## Photosystem I reaction center subunit psaK, chloroplastic (PSAK), Chlamydomonas reinhardtii [P14225]

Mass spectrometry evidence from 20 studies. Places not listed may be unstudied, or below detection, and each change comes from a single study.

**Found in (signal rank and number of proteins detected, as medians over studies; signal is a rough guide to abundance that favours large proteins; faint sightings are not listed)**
cultured cells; no. 220 of 2600 (17 studies, middle half 120 to 630)

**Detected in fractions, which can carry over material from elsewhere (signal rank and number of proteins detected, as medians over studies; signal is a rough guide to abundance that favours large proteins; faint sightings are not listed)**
cultured cells, thylakoids; no. 97 of 2200 (1 study)
thylakoids, BN-PAGE gel region; no. 66 of 820 (1 study)
cultured cells, thylakoid membranes; no. 86 of 1300 (1 study)

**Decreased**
cultures of Chlamydomonas reinhardtii low-starch strain CC-4325 sta1-1 grown in TAP medium | 0.2 M NaCl for 18 h vs time-matched control without added NaCl | 1.3x (n=2)
Chlamydomonas reinhardtii cells grown photoautotrophically in TP medium (strains CC-124, CC-125 and CC-4375 IFT46::YFP) | high light for 24 h vs normal light | 1.8x (n=12)